## Mus musculus Gm561 Gene model 561, (NCBI)

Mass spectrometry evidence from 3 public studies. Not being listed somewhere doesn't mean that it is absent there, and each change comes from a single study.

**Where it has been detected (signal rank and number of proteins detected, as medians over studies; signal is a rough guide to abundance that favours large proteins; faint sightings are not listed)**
* N9 microglia: rank 4300 of 6300 (1 study)

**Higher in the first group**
* GLP-1RA vs vehicle [hypothalamus of male diet-induced obese C57BL/6J mice]: 1.5-fold (n=5)

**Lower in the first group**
* tirapazamine-resistant subline (kept in 5 µM tirapazamine) vs parental line [mouse MH22a hepatoma cells]: 1.7-fold (n=3)